BBLN-1 interaction partners in Caenorhabditis elegans: GFP-BBLN-1 versus GFP-only anti-GFP pull-downs

BBLN-1 is a small coiled-coil protein that shapes the intestinal lumen in the nematode Caenorhabditis elegans. Without it, the apical membrane forms bubble-like invaginations and the intermediate filament network beneath it clumps. Whole worms carrying endogenously GFP-tagged BBLN-1 were lysed and GFP was captured on anti-GFP beads. Worms expressing GFP alone served as the control for proteins that bind the beads or the tag.

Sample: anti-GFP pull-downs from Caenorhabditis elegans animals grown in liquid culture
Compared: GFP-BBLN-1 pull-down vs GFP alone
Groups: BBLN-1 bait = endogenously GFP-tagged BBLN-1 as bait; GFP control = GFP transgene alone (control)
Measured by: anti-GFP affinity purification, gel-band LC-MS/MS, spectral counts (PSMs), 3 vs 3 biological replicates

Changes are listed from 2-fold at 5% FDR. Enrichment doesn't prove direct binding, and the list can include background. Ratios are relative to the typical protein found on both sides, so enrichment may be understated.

Of 611 proteins tested, 9 were enriched.

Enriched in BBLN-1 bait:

| gene name | accession | name | fold | replicates agreeing |
| --- | --- | --- | --- | --- |
| vha-14 | P34462 | V-type proton ATPase subunit D | 140× | 3/3 |
| ifa-1 | P90901 | Intermediate filament protein ifa-1 | 140× | 3/3 |
| ifa-4 | P90900 | Intermediate filament protein ifa-4 | 75× | 3/3 |

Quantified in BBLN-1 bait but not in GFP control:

| gene name | accession | name | replicates detected |
| --- | --- | --- | --- |
| bbln-1 | Q18012 | Bublin coiled-coil protein | 3/3 |
| ifb-1 | Q19289 | Intermediate filament protein ifb-1 | 3/3 |
| vha-9 | Q23680 | Probable V-type proton ATPase subunit F | 3/3 |
| mua-6 | O02365 | Intermediate filament protein ifa-2 | 3/3 |
| ifb-2 | Q19286 | Intermediate filament protein ifb-2 | 3/3 |
| ifd-2 | Q19782 | Intermediate filament protein ifd-2 | 3/3 |

Besides the bait, most of the enriched proteins are intermediate filament subunits (IFA-1, IFA-2, IFA-4, IFB-1, IFB-2, IFD-2), in line with BBLN-1 sitting on the filament network. Two V-type proton ATPase subunits are also enriched.